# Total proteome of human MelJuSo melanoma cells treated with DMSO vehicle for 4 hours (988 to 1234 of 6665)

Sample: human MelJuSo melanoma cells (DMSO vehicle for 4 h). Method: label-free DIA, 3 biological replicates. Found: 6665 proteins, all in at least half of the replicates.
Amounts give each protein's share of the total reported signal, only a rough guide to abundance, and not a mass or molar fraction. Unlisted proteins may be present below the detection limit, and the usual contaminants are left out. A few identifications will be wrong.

| Gene name | Accession | Description | Share (%) |
| --- | --- | --- | --- |
| AKR1A1 | P14550 | Aldo-keto reductase family 1 member A1 | 0.017 |
| PRCP | P42785 | Lysosomal Pro-X carboxypeptidase | 0.017 |
| GTPBP4 | Q9BZE4 | GTP-binding protein 4 | 0.017 |
| NOC3L | Q8WTT2 | Nucleolar complex protein 3 homolog | 0.017 |
| NMT2/NMT1 | O60551 | Glycylpeptide N-tetradecanoyltransferase 2 | 0.017 |
| ERLIN1 | O75477 | Erlin-1 | 0.017 |
| CAPNS1 | P04632 | Calpain small subunit 1 | 0.017 |
| DNAJB1 | P25685 | DnaJ homolog subfamily B member 1 | 0.017 |
| SNX3 | O60493 | Sorting nexin-3 | 0.017 |
| RHOA | P61586 | Transforming protein RhoA | 0.017 |
| FTSJ3 | Q8IY81 | pre-rRNA 2'-O-ribose RNA methyltransferase FTSJ3 | 0.017 |
| LETM1 | O95202 | Mitochondrial proton/calcium exchanger protein | 0.017 |
| EIF3K | Q9UBQ5 | Eukaryotic translation initiation factor 3 subunit K | 0.017 |
| AKR7A2 | O43488 | Aflatoxin B1 aldehyde reductase member 2 | 0.017 |
| RFC3 | P40938 | Replication factor C subunit 3 | 0.017 |
| TIA1/TIAL1 | P31483 | Cytotoxic granule associated RNA binding protein TIA1 | 0.017 |
| BAX | Q07812 | Apoptosis regulator BAX | 0.017 |
| CYB5R3 | P00387 | NADH-cytochrome b5 reductase 3 | 0.017 |
| CHMP1A | Q9HD42 | Charged multivesicular body protein 1a | 0.017 |
| ACADM | P11310 | Medium-chain specific acyl-CoA dehydrogenase, mitochondrial | 0.017 |
| NAA16/NAA15 | Q6N069 | N-alpha-acetyltransferase 16, NatA auxiliary subunit | 0.017 |
| RDX | P35241 | Radixin | 0.017 |
| NDUFB10 | O96000 | NADH dehydrogenase [ubiquinone] 1 beta subcomplex subunit 10 | 0.017 |
| UTP20 | O75691 | Small subunit processome component 20 homolog | 0.017 |
| NTMT1 | Q9BV86 | N-terminal Xaa-Pro-Lys N-methyltransferase 1 | 0.017 |
| COPS3 | Q9UNS2 | COP9 signalosome complex subunit 3 | 0.016 |
| EIF2S2 | P20042 | Eukaryotic translation initiation factor 2 subunit 2 | 0.016 |
| UFD1 | Q92890 | Ubiquitin recognition factor in ER-associated degradation protein 1 | 0.016 |
| ALDH7A1 | P49419 | Alpha-aminoadipic semialdehyde dehydrogenase | 0.016 |
| NUDT5 | Q9UKK9 | ADP-sugar pyrophosphatase | 0.016 |
| PMPCB | O75439 | Mitochondrial-processing peptidase subunit beta | 0.016 |
| PFAS | O15067 | Phosphoribosylformylglycinamidine synthase | 0.016 |
| SURF4 | O15260 | Surfeit locus protein 4 | 0.016 |
| COPE | O14579 | Coatomer subunit epsilon | 0.016 |
| PWP2 | Q15269 | Periodic tryptophan protein 2 homolog | 0.016 |
| COG6 | Q9Y2V7 | Conserved oligomeric Golgi complex subunit 6 | 0.016 |
| SUMO1 | P63165 | Small ubiquitin-related modifier 1 | 0.016 |
| PDCD6IP | Q8WUM4 | Programmed cell death 6-interacting protein | 0.016 |
| LSM2 | Q9Y333 | U6 snRNA-associated Sm-like protein LSm2 | 0.016 |
| LMNB2 | Q03252 | Lamin-B2 | 0.016 |
| DDX42 | Q86XP3 | ATP-dependent RNA helicase DDX42 | 0.016 |
| MKI67 | P46013 | Proliferation marker protein Ki-67 | 0.016 |
| UQCRFS1 | P47985 | Cytochrome b-c1 complex subunit Rieske, mitochondrial | 0.016 |
| TPD52L2 | O43399 | Tumor protein D54 | 0.016 |
| RECQL | P46063 | ATP-dependent DNA helicase Q1 | 0.016 |
| STAT3 | P40763 | Signal transducer and activator of transcription 3 | 0.016 |
| ACTR1B/ACTR1A | P42025 | Beta-centractin | 0.016 |
| HK2 | P52789 | Hexokinase-2 | 0.016 |
| CHCHD2 | Q9Y6H1 | Coiled-coil-helix-coiled-coil-helix domain-containing protein 2 | 0.016 |
| TRIM33 | Q9UPN9 | E3 ubiquitin-protein ligase TRIM33 | 0.016 |
| SAFB | Q15424 | Scaffold attachment factor B1 | 0.016 |
| NDUFS3 | O75489 | NADH dehydrogenase [ubiquinone] iron-sulfur protein 3, mitochondrial | 0.016 |
| NSA2 | O95478 | Ribosome biogenesis protein NSA2 homolog | 0.016 |
| NDUFA8 | P51970 | NADH dehydrogenase [ubiquinone] 1 alpha subcomplex subunit 8 | 0.016 |
| LIMA1 | Q9UHB6 | LIM domain and actin-binding protein 1 | 0.016 |
| NUP153 | P49790 | Nuclear pore complex protein Nup153 | 0.016 |
| GPD2 | P43304 | Glycerol-3-phosphate dehydrogenase, mitochondrial | 0.016 |
| LUC7L2 | Q9Y383 | Putative RNA-binding protein Luc7-like 2 | 0.016 |
| PTTG1IP | P53801 | Pituitary tumor-transforming gene 1 protein-interacting protein | 0.016 |
| MAGEC2 | Q9UBF1 | Melanoma-associated antigen C2 | 0.016 |
| NCBP1 | Q09161 | Nuclear cap-binding protein subunit 1 | 0.016 |
| NOP16 | Q9Y3C1 | Nucleolar protein 16 | 0.016 |
| HARS1 | P12081 | Histidine--tRNA ligase, cytoplasmic | 0.016 |
| ELOB | Q15370 | Elongin-B | 0.016 |
| MRPL11 | Q9Y3B7 | Large ribosomal subunit protein uL11m | 0.016 |
| PLPBP | O94903 | Pyridoxal phosphate homeostasis protein | 0.016 |
| CFL2 | Q9Y281 | Cofilin-2 | 0.016 |
| HMGCS1 | Q01581 | Hydroxymethylglutaryl-CoA synthase, cytoplasmic | 0.016 |
| ADISSP | Q9GZN8 | Adipose-secreted signaling protein | 0.016 |
| ATP6V0D1 | P61421 | V-type proton ATPase subunit d 1 | 0.016 |
| DRG1 | Q9Y295 | Developmentally-regulated GTP-binding protein 1 | 0.016 |
| ASCC3 | Q8N3C0 | Activating signal cointegrator 1 complex subunit 3 | 0.016 |
| NUP93 | Q8N1F7 | Nuclear pore complex protein Nup93 | 0.015 |
| CORO1B | Q9BR76 | Coronin-1B | 0.015 |
| CDV3 | Q9UKY7 | Protein CDV3 homolog | 0.015 |
| PPME1 | Q9Y570 | Protein phosphatase methylesterase 1 | 0.015 |
| LARS1 | Q9P2J5 | Leucine--tRNA ligase, cytoplasmic | 0.015 |
| SPR | P35270 | Sepiapterin reductase | 0.015 |
| RNPEP | Q9H4A4 | Aminopeptidase B | 0.015 |
| CHMP5 | Q9NZZ3 | Charged multivesicular body protein 5 | 0.015 |
| SPTAN1 | Q13813 | Spectrin alpha chain, non-erythrocytic 1 | 0.015 |
| RAB3GAP2 | Q9H2M9 | Rab3 GTPase-activating protein non-catalytic subunit | 0.015 |
| CYB5B | O43169 | Cytochrome b5 type B | 0.015 |
| DPYSL3 | Q14195 | Dihydropyrimidinase-related protein 3 | 0.015 |
| MVP | Q14764 | Major vault protein | 0.015 |
| SDC1 | P18827 | Syndecan-1 | 0.015 |
| PAK2 | Q13177 | Serine/threonine-protein kinase PAK 2 | 0.015 |
| SUCLA2 | Q9P2R7 | Succinate--CoA ligase [ADP-forming] subunit beta, mitochondrial | 0.015 |
| ACO2 | Q99798 | Aconitate hydratase, mitochondrial | 0.015 |
| ENOPH1 | Q9UHY7 | Enolase-phosphatase E1 | 0.015 |
| CPSF7 | Q8N684 | Cleavage and polyadenylation specificity factor subunit 7 | 0.015 |
| ELOC | Q15369 | Elongin-C | 0.015 |
| DIAPH1 | O60610 | Protein diaphanous homolog 1 | 0.015 |
| PNPT1 | Q8TCS8 | Polyribonucleotide nucleotidyltransferase 1, mitochondrial | 0.015 |
| PPIE | Q9UNP9 | Peptidyl-prolyl cis-trans isomerase E | 0.015 |
| ETFB | P38117 | Electron transfer flavoprotein subunit beta | 0.015 |
| GLOD4 | Q9HC38 | Glyoxalase domain-containing protein 4 | 0.015 |
| LSM7 | Q9UK45 | U6 snRNA-associated Sm-like protein LSm7 | 0.015 |
| MYH3/MYH9/MYH10/… | P11055 | Myosin-3 | 0.015 |
| USP7 | Q93009 | Ubiquitin carboxyl-terminal hydrolase 7 | 0.015 |
| SSR3 | Q9UNL2 | Translocon-associated protein subunit gamma | 0.015 |
| PSMB4 | P28070 | Proteasome subunit beta type-4 | 0.015 |
| CCZ1B/CCZ1 | P86790 | Vacuolar fusion protein CCZ1 homolog B | 0.015 |
| PNN | Q9H307 | Pinin | 0.015 |
| GNAS | P63092 | Guanine nucleotide-binding protein G(s) subunit alpha isoforms short | 0.015 |
| CNOT1 | A5YKK6 | CCR4-NOT transcription complex subunit 1 | 0.015 |
| CTSZ | Q9UBR2 | Cathepsin Z | 0.015 |
| GSPT1/GSPT2 | P15170 | Eukaryotic peptide chain release factor GTP-binding subunit ERF3A | 0.015 |
| CTSA | P10619 | Lysosomal protective protein | 0.015 |
| BOLA2 | Q9H3K6 | BolA-like protein 2 | 0.015 |
| RRM2 | P31350 | Ribonucleoside-diphosphate reductase subunit M2 | 0.015 |
| CD9 | P21926 | CD9 antigen | 0.015 |
| HAT1 | O14929 | Histone acetyltransferase type B catalytic subunit | 0.015 |
| FKBP9 | O95302 | Peptidyl-prolyl cis-trans isomerase FKBP9 | 0.015 |
| CIP2A | Q8TCG1 | Protein CIP2A | 0.015 |
| UMPS | P11172 | Uridine 5'-monophosphate synthase | 0.015 |
| ACSL3 | O95573 | Fatty acid CoA ligase Acsl3 | 0.015 |
| SEC22B | O75396 | Vesicle-trafficking protein SEC22b | 0.015 |
| FKBP11 | Q9NYL4 | Peptidyl-prolyl cis-trans isomerase FKBP11 | 0.015 |
| EIF4G2 | P78344 | Eukaryotic translation initiation factor 4 gamma 2 | 0.015 |
| UNC45A | Q9H3U1 | Protein unc-45 homolog A | 0.015 |
| PSMB6 | P28072 | Proteasome subunit beta type-6 | 0.015 |
| DDX6 | P26196 | Probable ATP-dependent RNA helicase DDX6 | 0.015 |
| HACL1 | Q9UJ83 | 2-hydroxyacyl-CoA lyase 1 | 0.015 |
| EPB41L2 | O43491 | Band 4.1-like protein 2 | 0.015 |
| GNA14/GNA11 | O95837 | Guanine nucleotide-binding protein subunit alpha-14 | 0.015 |
| CTSC | P53634 | Dipeptidyl peptidase 1 | 0.015 |
| QKI | Q96PU8 | KH domain-containing RNA-binding protein QKI | 0.015 |
| PREP | P48147 | Prolyl endopeptidase | 0.015 |
| TBL3 | Q12788 | Transducin beta-like protein 3 | 0.015 |
| SEPTIN11 | Q9NVA2 | Septin-11 | 0.015 |
| OXSR1 | O95747 | Serine/threonine-protein kinase OSR1 | 0.015 |
| CDK2AP1 | O14519 | Cyclin-dependent kinase 2-associated protein 1 | 0.015 |
| JMJD6 | Q6NYC1 | Bifunctional arginine demethylase and lysyl-hydroxylase JMJD6 | 0.015 |
| SMC1A | Q14683 | Structural maintenance of chromosomes protein 1A | 0.015 |
| DCT | P40126 | L-dopachrome tautomerase | 0.015 |
| HCFC1 | P51610 | Host cell factor 1 | 0.015 |
| SRSF4 | Q08170 | Serine/arginine-rich splicing factor 4 | 0.015 |
| HINT2 | Q9BX68 | Adenosine 5'-monophosphoramidase HINT2 | 0.015 |
| NAPA | P54920 | Alpha-soluble NSF attachment protein | 0.015 |
| NMT1 | P30419 | Glycylpeptide N-tetradecanoyltransferase 1 | 0.015 |
| DNAJA2 | O60884 | DnaJ homolog subfamily A member 2 | 0.015 |
| ADRM1 | Q16186 | Proteasomal ubiquitin receptor ADRM1 | 0.015 |
| ACIN1 | Q9UKV3 | Apoptotic chromatin condensation inducer in the nucleus | 0.015 |
| SASH1 | O94885 | SAM and SH3 domain-containing protein 1 | 0.015 |
| SAAL1 | Q96ER3 | Protein SAAL1 | 0.015 |
| DNM1L | O00429 | Dynamin-1-like protein | 0.015 |
| SH3GL1 | Q99961 | Endophilin-A2 | 0.014 |
| M6PR | P20645 | Cation-dependent mannose-6-phosphate receptor | 0.014 |
| RRP12 | Q5JTH9 | RRP12-like protein | 0.014 |
| AP2S1 | P53680 | AP-2 complex subunit sigma | 0.014 |
| JPT2 | Q9H910 | Jupiter microtubule associated homolog 2 | 0.014 |
| APP | P05067 | Amyloid-beta precursor protein | 0.014 |
| MYG1 | Q9HB07 | MYG1 exonuclease | 0.014 |
| EML2 | O95834 | Echinoderm microtubule-associated protein-like 2 | 0.014 |
| RPN2 | P04844 | Dolichyl-diphosphooligosaccharide--protein glycosyltransferase subunit 2 | 0.014 |
| KPNA4 | O00629 | Importin subunit alpha-3 | 0.014 |
| SNCA | P37840 | Alpha-synuclein | 0.014 |
| PDP1 | Q9P0J1 | [Pyruvate dehydrogenase [acetyl-transferring]]-phosphatase 1, mitochondrial | 0.014 |
| NAA50 | Q9GZZ1 | N-alpha-acetyltransferase 50 | 0.014 |
| CARS1 | P49589 | Cysteine--tRNA ligase, cytoplasmic | 0.014 |
| GRB2 | P62993 | Growth factor receptor-bound protein 2 | 0.014 |
| VPS4B | O75351 | Vacuolar protein sorting-associated protein 4B | 0.014 |
| CCAR2 | Q8N163 | Cell cycle and apoptosis regulator protein 2 | 0.014 |
| UBA3 | Q8TBC4 | NEDD8-activating enzyme E1 catalytic subunit | 0.014 |
| RAB8A | P61006 | Ras-related protein Rab-8A | 0.014 |
| MCTS1 | Q9ULC4 | Malignant T-cell-amplified sequence 1 | 0.014 |
| THOP1 | P52888 | Thimet oligopeptidase | 0.014 |
| BAG3 | O95817 | BAG family molecular chaperone regulator 3 | 0.014 |
| SMC2 | O95347 | Structural maintenance of chromosomes protein 2 | 0.014 |
| LTA4H | P09960 | Leukotriene A-4 hydrolase | 0.014 |
| GDF15 | Q99988 | Growth/differentiation factor 15 | 0.014 |
| DNAJC13 | O75165 | DnaJ homolog subfamily C member 13 | 0.014 |
| CHD3/CHD4 | Q12873 | Chromodomain-helicase-DNA-binding protein 3 | 0.014 |
| PVR | P15151 | Poliovirus receptor | 0.014 |
| STK24 | Q9Y6E0 | Serine/threonine-protein kinase 24 | 0.014 |
| RECQL5 | O94762 | ATP-dependent DNA helicase Q5 | 0.014 |
| TIMM50 | Q3ZCQ8 | Mitochondrial import inner membrane translocase subunit TIM50 | 0.014 |
| LARP1 | Q6PKG0 | La-related protein 1 | 0.014 |
| MTHFD1L | Q6UB35 | Monofunctional C1-tetrahydrofolate synthase, mitochondrial | 0.014 |
| TMOD3 | Q9NYL9 | Tropomodulin-3 | 0.014 |
| LRRC40 | Q9H9A6 | Leucine-rich repeat-containing protein 40 | 0.014 |
| SNRPA | P09012 | U1 small nuclear ribonucleoprotein A | 0.014 |
| LSM8 | O95777 | U6 snRNA-associated Sm-like protein LSm8 | 0.014 |
| CTNNBL1 | Q8WYA6 | Beta-catenin-like protein 1 | 0.014 |
| TOP2A | P11388 | DNA topoisomerase 2-alpha | 0.014 |
| PPT1 | P50897 | Palmitoyl-protein thioesterase 1 | 0.014 |
| ATG3 | Q9NT62 | Ubiquitin-like-conjugating enzyme ATG3 | 0.014 |
| NUDCD3 | Q8IVD9 | NudC domain-containing protein 3 | 0.014 |
| KIF5C/KIF5B | O60282 | Kinesin heavy chain isoform 5C | 0.014 |
| PSMF1 | Q92530 | Proteasome inhibitor PI31 subunit | 0.014 |
| SLC25A4 | P12235 | ADP/ATP translocase 1 | 0.014 |
| WDR43 | Q15061 | WD repeat-containing protein 43 | 0.014 |
| SLC43A3 | Q8NBI5 | Equilibrative nucleobase transporter 1 | 0.014 |
| CKAP5 | Q14008 | Cytoskeleton-associated protein 5 | 0.014 |
| EXOSC9 | Q06265 | Exosome complex component RRP45 | 0.014 |
| HYPK | Q9NX55 | Huntingtin-interacting protein K | 0.014 |
| BPNT1 | O95861 | 3'(2'),5'-bisphosphate nucleotidase 1 | 0.014 |
| TBCB | Q99426 | Tubulin-folding cofactor B | 0.014 |
| SLIRP | Q9GZT3 | SRA stem-loop-interacting RNA-binding protein, mitochondrial | 0.014 |
| STT3A | P46977 | Dolichyl-diphosphooligosaccharide--protein glycosyltransferase subunit STT3A | 0.014 |
| PRPF38A | Q8NAV1 | Pre-mRNA-splicing factor 38A | 0.014 |
| ARPC1B | O15143 | Actin-related protein 2/3 complex subunit 1B | 0.014 |
| MRPS34 | P82930 | Small ribosomal subunit protein mS34 | 0.014 |
| GBE1 | Q04446 | 1,4-alpha-glucan-branching enzyme | 0.014 |
| SNRNP70 | P08621 | U1 small nuclear ribonucleoprotein 70 kDa | 0.014 |
| CLIC4 | Q9Y696 | Chloride intracellular channel protein 4 | 0.013 |
| TMX1 | Q9H3N1 | Thioredoxin-related transmembrane protein 1 | 0.013 |
| HLA-DPB1 | P04440 | HLA class II histocompatibility antigen, DP beta 1 chain | 0.013 |
| EXOSC2 | Q13868 | Exosome complex component RRP4 | 0.013 |
| RAVER1 | Q8IY67 | Ribonucleoprotein PTB-binding 1 | 0.013 |
| PLOD1 | Q02809 | Procollagen-lysine,2-oxoglutarate 5-dioxygenase 1 | 0.013 |
| GYS1 | P13807 | Glycogen [starch] synthase, muscle | 0.013 |
| NOC4L | Q9BVI4 | Nucleolar complex protein 4 homolog | 0.013 |
| SUGT1 | Q9Y2Z0 | Protein SGT1 homolog | 0.013 |
| HLA-B/HLA-C | P01889 | HLA class I histocompatibility antigen, B alpha chain | 0.013 |
| SON | P18583 | Protein SON | 0.013 |
| HCCS | P53701 | Holocytochrome c-type synthase | 0.013 |
| PSMD6 | Q15008 | 26S proteasome non-ATPase regulatory subunit 6 | 0.013 |
| POLR1C | O15160 | DNA-directed RNA polymerases I and III subunit RPAC1 | 0.013 |
| NOB1 | Q9ULX3 | RNA-binding protein NOB1 | 0.013 |
| TPR | P12270 | Nucleoprotein TPR | 0.013 |
| ATL3 | Q6DD88 | Atlastin-3 | 0.013 |
| PFDN1 | O60925 | Prefoldin subunit 1 | 0.013 |
| IDI1 | Q13907 | Isopentenyl-diphosphate Delta-isomerase 1 | 0.013 |
| GDI1 | P31150 | Rab GDP dissociation inhibitor alpha | 0.013 |
| SF3A1 | Q15459 | Splicing factor 3A subunit 1 | 0.013 |
| PTMS | P20962 | Parathymosin | 0.013 |
| TBC1D4 | O60343 | TBC1 domain family member 4 | 0.013 |
| FDXR | P22570 | NADPH:adrenodoxin oxidoreductase, mitochondrial | 0.013 |
| THOC3 | Q96J01 | THO complex subunit 3 | 0.013 |
| DHX37 | Q8IY37 | Probable ATP-dependent RNA helicase DHX37 | 0.013 |
| SCARB1 | Q8WTV0 | Scavenger receptor class B member 1 | 0.013 |
| KIF5B | P33176 | Kinesin-1 heavy chain | 0.013 |
| STT3B | Q8TCJ2 | Dolichyl-diphosphooligosaccharide--protein glycosyltransferase subunit STT3B | 0.013 |
| MTA2 | O94776 | Metastasis-associated protein MTA2 | 0.013 |
| SCP2 | P22307 | Sterol carrier protein 2 | 0.013 |
| GABARAPL2 | P60520 | Gamma-aminobutyric acid receptor-associated protein-like 2 | 0.013 |
| TM9SF2 | Q99805 | Transmembrane 9 superfamily member 2 | 0.013 |
| MRPL4 | Q9BYD3 | Large ribosomal subunit protein uL4m | 0.013 |
| NAXE | Q8NCW5 | NAD(P)H-hydrate epimerase | 0.013 |
| MYBBP1A | Q9BQG0 | Myb-binding protein 1A | 0.013 |
| UBE2E1 | P51965 | Ubiquitin-conjugating enzyme E2 E1 | 0.013 |
| SRP54 | P61011 | Signal recognition particle subunit SRP54 | 0.013 |
| TXNDC9 | O14530 | Thioredoxin domain-containing protein 9 | 0.013 |
| AIMP1 | Q12904 | Aminoacyl tRNA synthase complex-interacting multifunctional protein 1 | 0.013 |
| TMED9 | Q9BVK6 | Transmembrane emp24 domain-containing protein 9 | 0.013 |